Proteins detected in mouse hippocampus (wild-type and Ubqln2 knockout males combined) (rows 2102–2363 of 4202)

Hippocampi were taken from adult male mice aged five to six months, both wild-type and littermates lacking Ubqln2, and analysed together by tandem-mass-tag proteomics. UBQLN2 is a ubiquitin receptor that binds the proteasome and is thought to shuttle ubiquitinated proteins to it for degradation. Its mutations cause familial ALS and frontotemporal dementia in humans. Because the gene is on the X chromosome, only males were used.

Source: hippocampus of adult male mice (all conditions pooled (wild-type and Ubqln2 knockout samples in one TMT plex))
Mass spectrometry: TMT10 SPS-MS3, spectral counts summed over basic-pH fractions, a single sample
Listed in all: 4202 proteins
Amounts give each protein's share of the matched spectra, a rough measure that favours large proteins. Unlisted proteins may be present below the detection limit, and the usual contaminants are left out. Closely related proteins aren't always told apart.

rank	gene name	protein	abundance (%)
2102	Sel1l	Protein sel-1 homolog 1	0.013
2103	Ate1	Arginyl-tRNA--protein transferase 1	0.013
2104	Nup160	Nuclear pore complex protein Nup160	0.013
2105	Uchl5	Ubiquitin carboxyl-terminal hydrolase isozyme L5	0.013
2106	Hapln2	Hyaluronan and proteoglycan link protein 2	0.013
2107	Gba2	Non-lysosomal glucosylceramidase	0.013
2108	Ivns1abp	Influenza virus NS1A-binding protein homolog	0.013
2109	Rab8b	Ras-related protein Rab-8B	0.013
2110	Adss2	Adenylosuccinate synthetase isozyme 2	0.013
2111	Rpl27a	Large ribosomal subunit protein uL15	0.013
2112	Rala	Ras-related protein Ral-A	0.013
2113	Rplp2	Large ribosomal subunit protein P2	0.013
2114	Tardbp	TAR DNA-binding protein 43	0.013
2115	Chm	Rab proteins geranylgeranyltransferase component A 1	0.013
2116	Lztfl1	Leucine zipper transcription factor-like protein 1	0.013
2117	Syt5	Synaptotagmin-5	0.013
2118	Eif3f	Eukaryotic translation initiation factor 3 subunit F	0.013
2119	Syncrip	Heterogeneous nuclear ribonucleoprotein Q	0.013
2120	Gnai3	Guanine nucleotide-binding protein G(i) subunit alpha-3	0.013
2121	Tmed10	Transmembrane emp24 domain-containing protein 10	0.013
2122	Nrbp2	Nuclear receptor-binding protein 2	0.013
2123	Rnh1	Ribonuclease inhibitor	0.013
2124	As3mt	Arsenite methyltransferase	0.013
2125	Thyn1	Thymocyte nuclear protein 1	0.013
2126	Rnf112	RING finger protein 112	0.013
2127	Nxf1	Nuclear RNA export factor 1	0.013
2128	Cryl1	Lambda-crystallin homolog	0.013
2129	Gmpr2	GMP reductase 2	0.013
2130	Nasp	Nuclear autoantigenic sperm protein	0.013
2131	Gigyf1	GRB10-interacting GYF protein 1	0.013
2132	Selenoo	Protein adenylyltransferase SelO, mitochondrial	0.013
2133	Pmpca	Mitochondrial-processing peptidase subunit alpha	0.013
2134	Trappc12	Trafficking protein particle complex subunit 12	0.013
2135	Tbc1d15	TBC1 domain family member 15	0.013
2136	Nek7	Serine/threonine-protein kinase Nek7	0.013
2137	Diras1	GTP-binding protein Di-Ras1	0.013
2138	Ncoa1	Nuclear receptor coactivator 1	0.013
2139	Dab1	Disabled homolog 1	0.013
2140	Sms	Spermine synthase	0.013
2141	Hp1bp3	Heterochromatin protein 1-binding protein 3	0.013
2142	Sec24a	Protein transport protein Sec24A	0.013
2143	Rnf40	E3 ubiquitin-protein ligase BRE1B	0.013
2144	Ntm	Neurotrimin	0.013
2145	Hsd17b10	3-hydroxyacyl-CoA dehydrogenase type-2	0.013
2146	Lamc1	Laminin subunit gamma-1	0.013
2147	Ddt	D-dopachrome decarboxylase	0.013
2148	Wbp2	WW domain-binding protein 2	0.013
2149	ATP6V1F	V-type proton ATPase subunit F	0.013
2150	Ttc19	Tetratricopeptide repeat protein 19, mitochondrial	0.013
2151	Tfg	TFG protein	0.013
2152	Ccdc22	Coiled-coil domain-containing protein 22	0.013
2153	Cmpk2	UMP-CMP kinase 2, mitochondrial	0.013
2154	Camlg	Guided entry of tail-anchored proteins factor CAMLG	0.013
2155	Vti1b	Vesicle transport through interaction with t-SNAREs homolog 1B	0.013
2156	Crip2	Cysteine-rich protein 2	0.013
2157	Ablim3	Actin-binding LIM protein 3	0.013
2158	Myo5b	Unconventional myosin-Vb	0.013
2159	Cacnb1	Voltage-dependent L-type calcium channel subunit beta-1	0.013
2160	Pitpnb	Phosphatidylinositol transfer protein beta isoform	0.013
2161	Tcof1	Treacle protein	0.013
2162	Anxa4	Annexin A4	0.013
2163	Hdgfl2	Hepatoma-derived growth factor-related protein 2	0.013
2164	Psmb4	Proteasome subunit beta type-4	0.013
2165	Hdac4	Histone deacetylase 4	0.013
2166	Timm44	Mitochondrial import inner membrane translocase subunit TIM44	0.013
2167	Pmpcb	Mitochondrial-processing peptidase subunit beta	0.013
2168	Rps6ka2	Ribosomal protein S6 kinase alpha-2	0.013
2169	Bptf	Bromodomain PHD finger transcription factor	0.013
2170	Elapor1	Endosome/lysosome-associated apoptosis and autophagy regulator 1	0.013
2171	Tmf1	TATA element modulatory factor	0.013
2172	Prkcsh	Glucosidase 2 subunit beta	0.013
2173	Aip	AH receptor-interacting protein	0.013
2174	Q3UE31	Uncharacterized protein KIAA0930 homolog	0.013
2175	Trappc14	Trafficking protein particle complex subunit 14	0.013
2176	Acbd5	Acyl-CoA-binding domain-containing protein 5	0.013
2177	Fbxo2	F-box only protein 2	0.013
2178	Cpne3	Copine-3	0.013
2179	Pdk2	[Pyruvate dehydrogenase (acetyl-transferring)] kinase isozyme 2, mitochondrial	0.013
2180	Pex14	Peroxisomal membrane protein PEX14	0.013
2181	Stx7	Syntaxin-7	0.013
2182	Tbck	TBC domain-containing protein kinase-like protein	0.013
2183	Acbd3	Golgi resident protein GCP60	0.013
2184	C1qb	Complement C1q subcomponent subunit B	0.013
2185	Pgam5	Serine/threonine-protein phosphatase PGAM5, mitochondrial	0.013
2186	Reln	Reelin	0.013
2187	Pcyox1l	Prenylcysteine oxidase 1-like	0.013
2188	Naa30	N-alpha-acetyltransferase 30	0.013
2189	Sh2d5	SH2 domain-containing protein 5	0.013
2190	Supv3l1	ATP-dependent RNA helicase SUPV3L1, mitochondrial	0.013
2191	Aimp2	Aminoacyl tRNA synthase complex-interacting multifunctional protein 2	0.013
2192	Ykt6	Synaptobrevin homolog YKT6	0.013
2193	Chmp2a	Charged multivesicular body protein 2a	0.013
2194	Atp5f1e	ATP synthase F(1) complex subunit epsilon, mitochondrial	0.013
2195	Hnrnph2	Heterogeneous nuclear ribonucleoprotein H2	0.013
2196	Nyap2	Neuronal tyrosine-phosphorylated phosphoinositide-3-kinase adapter 2	0.013
2197	Rab12	Ras-related protein Rab-12	0.013
2198	Cntn2	Contactin-2	0.013
2199	Zpr1	Zinc finger protein ZPR1	0.013
2200	Raly	RNA-binding protein Raly	0.013
2201	Zc3h4	Zinc finger CCCH domain-containing protein 4	0.013
2202	Kdm1a	Lysine-specific histone demethylase 1A	0.013
2203	Fcsk	L-fucose kinase	0.013
2204	Inpp5a	Inositol polyphosphate-5-phosphatase A	0.013
2205	Purb	Transcriptional regulator protein Pur-beta	0.013
2206	Gabra5	Gamma-aminobutyric acid receptor subunit alpha-5	0.013
2207	Tomm40	Mitochondrial import receptor subunit TOM40 homolog	0.013
2208	Txn	Thioredoxin	0.013
2209	Hnrnpf	Heterogeneous nuclear ribonucleoprotein F	0.013
2210	Arpc5l	Actin-related protein 2/3 complex subunit 5-like protein	0.013
2211	Mtmr12	Myotubularin-related protein 12	0.013
2212	Tiprl	TIP41-like protein	0.013
2213	Cygb	Cytoglobin	0.013
2214	Stk24	Serine/threonine-protein kinase 24	0.013
2215	Srpra	Signal recognition particle receptor subunit alpha	0.013
2216	Erlec1	Endoplasmic reticulum lectin 1	0.013
2217	Mtap	S-methyl-5'-thioadenosine phosphorylase	0.013
2218	Arpin	Arpin	0.013
2219	Lysmd1	LysM and putative peptidoglycan-binding domain-containing protein 1	0.013
2220	Timm50	Mitochondrial import inner membrane translocase subunit TIM50	0.013
2221	Acsl4	Long-chain-fatty-acid--CoA ligase 4	0.013
2222	Lactb	Serine beta-lactamase-like protein LACTB, mitochondrial	0.013
2223	Arrb1	Beta-arrestin-1	0.013
2224	Csmd2	CUB and Sushi multiple domains 2	0.013
2225	Scyl1	N-terminal kinase-like protein	0.013
2226	Crot	Peroxisomal carnitine O-octanoyltransferase	0.013
2227	Ddhd2	Triacylglycerol hydrolase DDHD2	0.013
2228	Pank2	Pantothenate kinase 2, mitochondrial	0.013
2229	Osbp2	Oxysterol-binding protein 2	0.013
2230	Xrn1	5'-3' exoribonuclease 1	0.013
2231	Pum1	Pumilio homolog 1	0.013
2232	Myg1	MYG1 exonuclease	0.013
2233	Tmem9b	Transmembrane protein 9B	0.013
2234	Gucy1a1	Guanylate cyclase soluble subunit alpha-1	0.013
2235	Prpf4	U4/U6 small nuclear ribonucleoprotein Prp4	0.013
2236	Mgrn1	E3 ubiquitin-protein ligase MGRN1	0.013
2237	Tecr	Very-long-chain enoyl-CoA reductase	0.013
2238	Psmd8	26S proteasome non-ATPase regulatory subunit 8	0.013
2239	Ppp1r3g	Protein phosphatase 1 regulatory subunit 3G	0.013
2240	Cacna2d2	Voltage-dependent calcium channel subunit alpha-2/delta-2	0.013
2241	Ppp2r5b	Serine/threonine-protein phosphatase 2A 56 kDa regulatory subunit beta isoform	0.013
2242	Apba2	Amyloid-beta A4 precursor protein-binding family A member 2	0.013
2243	Gm21985	Predicted gene 21985	0.013
2244	Ranbp3	Ran-binding protein 3	0.013
2245	Dnaja3	DnaJ homolog subfamily A member 3, mitochondrial	0.013
2246	Dhrs4	Dehydrogenase/reductase SDR family member 4	0.013
2247	Ubap2	Ubiquitin-associated protein 2	0.013
2248	Coro2a	Coronin-2A	0.013
2249	Zfyve9	Zinc finger FYVE domain-containing protein	0.013
2250	Pepd	Xaa-Pro dipeptidase	0.013
2251	Mpp1	55 kDa erythrocyte membrane protein	0.013
2252	Aifm3	Apoptosis-inducing factor 3	0.013
2253	Fhip1b	FHF complex subunit HOOK-interacting protein 1B	0.013
2254	Eml4	Echinoderm microtubule-associated protein-like 4	0.013
2255	Ksr2	Kinase suppressor of Ras 2	0.013
2256	Mbd3	Methyl-CpG-binding domain protein 3	0.013
2257	Tubgcp3	Gamma-tubulin complex component 3	0.013
2258	Stat1	Signal transducer and activator of transcription 1	0.013
2259	Slc6a11	Sodium- and chloride-dependent GABA transporter 3	0.013
2260	Ctnnd1	Catenin delta-1	0.013
2261	Gsto1	Glutathione S-transferase omega-1	0.013
2262	Ephb6	Ephrin type-B receptor 6	0.013
2263	Ttc3	E3 ubiquitin-protein ligase TTC3	0.013
2264	Zer1	Protein zer-1 homolog	0.013
2265	Prkcd	Protein kinase C delta type	0.013
2266	Csmd3	CUB and sushi domain-containing protein 3	0.013
2267	Ptgr3	Prostaglandin reductase-3	0.013
2268	Fam171a1	Family with sequence similarity 171, member A1	0.013
2269	Mtr	Methionine synthase	0.013
2270	Ythdc2	3'-5' RNA helicase YTHDC2	0.013
2271	Yme1l1	ATP-dependent zinc metalloprotease YME1L1	0.013
2272	Nek1	Serine/threonine-protein kinase Nek1	0.013
2273	Lzts1	Leucine zipper putative tumor suppressor 1	0.013
2274	Padi2	Protein-arginine deiminase type-2	0.013
2275	Scrn3	Secernin-3	0.013
2276	Rmdn3	Regulator of microtubule dynamics protein 3	0.013
2277	Pdpr	Pyruvate dehydrogenase phosphatase regulatory subunit, mitochondrial	0.013
2278	Gmpr	GMP reductase 1	0.013
2279	Slc4a8	Electroneutral sodium bicarbonate exchanger 1	0.013
2280	Nectin1	Nectin-1	0.013
2281	Tkfc	Triokinase/FMN cyclase	0.013
2282	Eif4h	Eukaryotic translation initiation factor 4H	0.013
2283	Asah1	Acid ceramidase	0.013
2284	Pnpla8	Calcium-independent phospholipase A2-gamma	0.013
2285	Cog4	Conserved oligomeric Golgi complex subunit 4	0.013
2286	Aspa	Aspartoacylase	0.013
2287	Grip1	Glutamate receptor-interacting protein 1	0.013
2288	Syt17	Synaptotagmin-17	0.013
2289	Fgd4	FYVE, RhoGEF and PH domain-containing protein 4	0.013
2290	L2hgdh	L-2-hydroxyglutarate dehydrogenase, mitochondrial	0.013
2291	Eif3h	Eukaryotic translation initiation factor 3 subunit H	0.013
2292	Phactr2	Phosphatase and actin regulator	0.013
2293	Ubac1	Ubiquitin-associated domain-containing protein 1	0.013
2294	Rmc1	Regulator of MON1-CCZ1 complex	0.013
2295	Nek9	Serine/threonine-protein kinase Nek9	0.013
2296	Sec13	Protein SEC13 homolog	0.013
2297	Dcun1d3	DCN1-like protein 3	0.013
2298	Adprs	ADP-ribosylhydrolase ARH3	0.013
2299	Nkiras1	NF-kappa-B inhibitor-interacting Ras-like protein 1	0.013
2300	Klhl11	Kelch-like protein 11	0.013
2301	Slc17a6	Vesicular glutamate transporter 2	0.013
2302	Fto	Alpha-ketoglutarate-dependent dioxygenase FTO	0.013
2303	Ubash3b	Ubiquitin-associated and SH3 domain-containing protein B	0.013
2304	Poldip3	Polymerase delta-interacting protein 3	0.013
2305	Lrrtm4	Leucine-rich repeat transmembrane neuronal protein 4	0.013
2306	Clec16a	Protein CLEC16A	0.013
2307	Pcdh19	Protocadherin-19	0.013
2308	Ctdp1	RNA polymerase II subunit A C-terminal domain phosphatase	0.013
2309	Trak1	Trafficking kinesin-binding protein 1	0.013
2310	Dcps	m7GpppX diphosphatase	0.013
2311	Rasgrp1	RAS guanyl-releasing protein 1	0.013
2312	Cenpv	Centromere protein V	0.013
2313	Oscp1	Protein OSCP1	0.013
2314	Kif3c	Kinesin-like protein KIF3C	0.013
2315	Dip2a	Disco-interacting protein 2 homolog A	0.013
2316	Src	Proto-oncogene tyrosine-protein kinase Src	0.013
2317	Nck1	SH2/SH3 adapter protein Nck1	0.013
2318	Cdk16	Cyclin-dependent kinase 16	0.013
2319	Hook1	Protein Hook homolog 1	0.013
2320	Ube4a	Ubiquitin conjugation factor E4 A	0.013
2321	Pja1	E3 ubiquitin-protein ligase Praja-1	0.013
2322	Ache	Acetylcholinesterase	0.013
2323	Crnkl1	Crooked neck-like protein 1	0.013
2324	Kndc1	Kinase non-catalytic C-lobe domain-containing protein 1	0.013
2325	Hspbp1	Hsp70-binding protein 1	0.013
2326	Klhl26	Kelch-like protein 26	0.013
2327	Grid1	Glutamate receptor ionotropic, delta-1	0.013
2328	Ppm1b	Protein phosphatase 1B	0.013
2329	Slc30a3	Probable proton-coupled zinc antiporter SLC30A3	0.013
2330	Ptgr2	Prostaglandin reductase 2	0.013
2331	Pex19	Peroxisomal biogenesis factor 19	0.013
2332	Mtch1	Mitochondrial carrier homolog 1	0.013
2333	Cspg5	Chondroitin sulfate proteoglycan 5	0.013
2334	Arhgef9	Rho guanine nucleotide exchange factor 9	0.013
2335	Cstf2	Cleavage stimulation factor subunit 2	0.013
2336	Ranbp9	Ran-binding protein 9	0.013
2337	Acyp1	Acylphosphatase-1	0.013
2338	Slc4a4	Electrogenic sodium bicarbonate cotransporter 1	0.013
2339	Jup	Junction plakoglobin	0.013
2340	Map9	Microtubule-associated protein 9	0.013
2341	Cstb	Cystatin-B	0.013
2342	Wdr59	GATOR2 complex protein WDR59	0.012
2343	Glcci1	Glucocorticoid-induced transcript 1 protein	0.012
2344	Pik3cb	Phosphatidylinositol 4,5-bisphosphate 3-kinase catalytic subunit beta isoform	0.012
2345	Cgnl1	Cingulin-like protein 1	0.012
2346	Papss1	Bifunctional 3'-phosphoadenosine 5'-phosphosulfate synthase 1	0.012
2347	Gfra1	GDNF family receptor alpha-1	0.012
2348	Tmem132a	Transmembrane protein 132A	0.012
2349	Slc4a3	Anion exchange protein 3	0.012
2350	Sh2b1	SH2B adapter protein 1	0.012
2351	Mapk8ip1	C-Jun-amino-terminal kinase-interacting protein 1	0.012
2352	Rab9a	Ras-related protein Rab-9A	0.012
2353	Mtch2	Mitochondrial carrier homolog 2	0.012
2354	Fam185a	Protein FAM185A	0.012
2355	Slit1	Slit homolog 1 protein	0.012
2356	Snph	Syntaphilin	0.012
2357	Scrib	Protein scribble homolog	0.012
2358	Sra1	Steroid receptor RNA activator 1	0.012
2359	Aftph	Aftiphilin	0.012
2360	Zmynd8	Protein kinase C binding protein 1	0.012
2361	Czib	CXXC motif containing zinc binding protein	0.012
2362	Ptk7	Inactive tyrosine-protein kinase 7	0.012
2363	Gtf3c4	General transcription factor 3C polypeptide 4	0.012